**MAOA (Amine oxidase) in Felis catus [A0ABI7VU70]**

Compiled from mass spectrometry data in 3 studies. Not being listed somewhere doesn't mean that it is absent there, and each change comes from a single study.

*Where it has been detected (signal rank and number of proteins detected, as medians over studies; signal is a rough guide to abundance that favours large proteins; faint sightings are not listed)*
  renal medulla; no. 350 of 2400 (1 study)
  renal cortex; no. 400 of 2600 (1 study)
  skeletal muscle; no. 840 of 2100 (1 study)

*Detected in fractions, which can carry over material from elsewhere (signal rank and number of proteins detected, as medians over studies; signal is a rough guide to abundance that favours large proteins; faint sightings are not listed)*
  kidney, amyloid fibril extract; no. 86 of 390 (1 study)